Title: ARFIP1 ADP ribosylation factor interacting protein 1 in Equus caballus [A0A9L0SPK4]

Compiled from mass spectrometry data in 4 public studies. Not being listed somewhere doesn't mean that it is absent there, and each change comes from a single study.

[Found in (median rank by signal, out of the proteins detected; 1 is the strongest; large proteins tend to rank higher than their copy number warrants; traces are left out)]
- myofibroblasts — rank 1300 of 3200 (1 study)
- common digital extensor tendon — rank 1600 of 3800 (1 study)
- deep digital flexor tendon — rank 1800 of 3900 (1 study)
- superficial digital flexor tendon — rank 2200 of 4600 (1 study)
- articular cartilage — rank 1800 of 3000 (1 study)
- right atrium — rank 3000 of 4800 (1 study)
- left atrium — rank 3000 of 4500 (1 study)
- right ventricle — rank 3100 of 4600 (1 study)

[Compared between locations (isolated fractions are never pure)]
- superficial digital flexor tendon vs common digital extensor tendon — Equus caballus — 1.5x lower (n=19)